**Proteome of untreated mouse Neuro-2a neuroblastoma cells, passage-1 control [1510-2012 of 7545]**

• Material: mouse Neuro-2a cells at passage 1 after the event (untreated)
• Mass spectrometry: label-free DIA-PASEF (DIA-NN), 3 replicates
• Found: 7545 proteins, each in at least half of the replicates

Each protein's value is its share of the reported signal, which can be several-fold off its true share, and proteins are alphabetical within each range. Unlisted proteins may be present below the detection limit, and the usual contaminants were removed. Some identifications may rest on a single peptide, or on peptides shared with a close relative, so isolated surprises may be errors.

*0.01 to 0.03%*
Aaas; Aamp; Aatf; Abhd12; Acbd3; Acot2; Acsl1/Acsl5; Acsl5; Adam9; Adh5; Adk; Adnp; Adpgk; Agfg1; Akr7a2; Alg5; Ank2; Ap1m1; Ap2s1; Apool; Arcn1; Arid1a; Arl3; Armc6; Arxes2/Arxes1.
Asah1; Asph; Atox1; Atp1b1; Aup1; Bace1; Bcl2l13; Bnip1; Brd4/Brdt/Brd3; Bst2; Bysl; Ccdc9; Ccdc90b; Ccnb1; Cct6b; Cdc37; Cdc40; Cdipt; Cdk11b; Cdk5rap1; Cep170; Cep55; Champ1; Chd8; Chgb.
Chlsn; Chordc1; Chp1; Cirbp; Cisd3; Ckap5; Cmpk1; Cmtm7; Cmtr1; Cnot9; Cnpy3; Cnpy4; Copg1; Cops2; Coq10a; Cox7b; Cr1l; Crtap; Cstf3; Ctr9; Ctsb; Cux1; Cwc25; Cyb5a; Dap3.
Dctn3; Ddx24; Ddx27; Ddx54; Diablo; Diaph1; Dkc1; Dkk2/Dkk1; Dnajc2; Dnajc9; Dnm1l; Dnmt3a; Dpf2; Drg1; Dusp3; Dync1i2; Dync1li1; Dynlrb1; Echs1; Eci2; Eef1e1; Efhd2; Eif2b4; Elovl4; Enpp4.
Erlin1; Exosc6; Fads1/Fads2; Fads6; Fam210a; Fstl1; Gabarap/Gabarapl1/Gabarapl2; Galk1; Gata4; Gcc1; Gcsh; Ggt7; Glrx2; Gm55359; Gmps; Gnai3; Gng10; Gnl2; Gnl3l; Golga2; Golim4; Got1; Gpkow; Grb2; Gsr.
Hcfc1; Hexim2; Hgs; Hmgcl; Hnrnpll; Hpf1; Hprt1; Hsd17b10; Hspa4l; Idi1; Imp4; Ipo7; Irf2bp2; Ist1; Itga6; Itgav; Kdm5a; Kpna4; Kpna6; Lamtor4; Lasp1; Lemd2; Lemd3; Leo1; Lig1.
Lman2l; Lpcat1; Lsm12; Lypla2; Lyrm4; Madd; Mafg; Maip1; Manbal; Map2; Mat2b; Mbnl1; Mcm5; Mecr; Memo1; Mfge8; Mfsd1; Mia2; Mix23; Mpc1; Mphosph10; Mphosph6; Mrpl1; Mrpl11; Mrpl14.
Mrpl17; Mrpl18; Mrpl22; Mrpl24; Mrpl45; Mrpl49; Mrpl55; Mrpl9; Mrps18b; Mrps2; Mrps33; Mrps7; Mrps9; Mtrex; Mtx1; Myg1; Naa25; Ncbp1; Ncbp2; Ndc80; Ndst2; Ndufa12; Ndufa8; Ndufaf4; Ndufb4.
Ndufs7; Nhp2; Nip7; Nipsnap2; Nln; Noa1; Nol10; Npc1; Npm3; Nudcd2; Nudt21; Nup160; Nup43; Nvl; Ogfr; Paip1; Patz1; Pbrm1; Pcdh1; Pcnp; Pdcd6; Pdlim3; Pds5b; Pdss2; Pex3.
Pfdn4; Pfkp; Phf10; Pigs; Pigt; Pik3r4; Plscr1; Polb; Poldip2; Poldip3; Polr1c; Polr1d; Polr2c; Polr2h; Polr2j; Ppig; Ppm1g; Ppp1r10; Ppp1r12a; Ppp1r9b; Ppp2r2a; Ppp3ca/Ppp3cb/Ppp3cc; Ppp3r1; Ppp4c; Pqbp1.
Prkag2; Prpf4; Prpsap1; Prrc2c; Psmd14; Ptcd2; Pwp2; Pycr3; Pym1; Qars1; Qsox2; Rab21; Rab31/Rab22a; Rab3c; Ralb; Rbm17; Rbm34; Rbm5; Rcor3; Reep2; Rfc1; Rfc2; Rfc4; Rhox2d; Rhox5.
Rnf149; Rnh1; Rpa1; Rpgr; Rpl36; Rpl37a; Rprd1b; Rps19bp1; Rps24; Rpusd3; Rrp1; Rrp1b; Rsf1; Rsl24d1; Rufy3; Sart3; Scamp5; Scfd1; Sco1; Sco2; Scpep1; Scrn1; Sde2; Sdf2; Sdf4.
Sdhaf4; Sec11a; Sec16a; Sec61g; Sin3a; Slc25a10; Slc2a1; Slc35a4; Slc39a6; Smndc1; Smpd3; Sncg; Snrnp40; Snrpe; Snx4; Spag7; Srfbp1; Srp9; Srpk1; Stim1; Stx16; Supt4h1a/Supt4h1b; Surf4; Syf2; Syne1.
Syngr3; Synj2bp; Taco1; Taf4; Tbcb; Tbcd; Tbl2; Tceal8; Tcerg1; Tha1; Thoc1; Thoc2; Tln1; Tm9sf2; Tm9sf3; Tmem176b; Tmsb4x; Tnip1; Tomm40; Top2b; Tor3a; Tpt1; Trir; Trmt10c; Tspan7.
Ttc1; Tuba4a/Tuba1b; Tusc3; Twf1; Tyw1; Ubap2; Ubr4; Ubxn4; Uchl3/Uchl4; Uggt2; Ugp2; Utp14a; Utp15; Utrn; Vamp3; Vamp4; Vamp7; Vamp8; Vasp; Vps29; Vps4b; Vps52; Wdr3; Wdr46; Wdr5.
Wdr74; Xab2; Xpot; Ythdc1; Yy2/Yy1; Zc3h15; Zc3h18; Zc3h8; Zcchc7; Zfr; Znf219/Zik1/Znf239/…; Znf638.

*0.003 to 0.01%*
Acads; Afdn; Ankle2; Arsb; Braf; Btf3l4; Cbr1; Ccdc51; Cdkn2aip; Cdkn2aipnl; Cenpf; Cers2; Chchd1; Cherp; Clptm1; Cmc1; Comt.
Cops6; Coq5; Ctc1; Cttnbp2nl; Cyfip1; Dctn1; Ddx56; Dnajc5; Ehd1/Ehd3; Entpd3; Epb41; Esf1; Fam219a; Frg1; Gart; Gtf2e1; Hmgn5.
Hmox1; Iars2; Impa1; Inpp5f; Lamtor2; Maged1; Mcat; Mdn1; Me1; Med22; Mmut; Morf4l2; Mprip; Mrpl23; Mrpl48; Ncs1; Ndufa6.
Ndufc2; Ngdn; Nop10; Nop14; Nsdhl; Nt5dc2; Nup88; Otub1; Paf1; Pals2; Parl; Pdlim7; Phpt1; Pin4; Pkd2; Pmm2; Ppif.
Ppil1; Ppm1f; Prp4k; Prpf38b; Prrc2a; Psmc3ip; Psme2; Ptcd3; Pum1/Pum2; Rab8b; Rfc3; Rragc; Rrp7a; Sae1; Samhd1; Scg3; Sec11c.
Septin2; Serinc1; Slc39a10; Slc39a7; Slc6a6; Slc7a1; Slco3a1; Snx12; Snx2; Spr; Spryd7; Strbp; Syngr1; Tars2; Timm29; Timm8b; Tmem214.
Tmtc3; Tor1b; Tpp1; Tpx2; Trim47; Trmt6; Ubfd1; Ufsp2; Umps; Usp9x/Usp9y; Wasl; Wdr77; Zc3hav1; Zyx.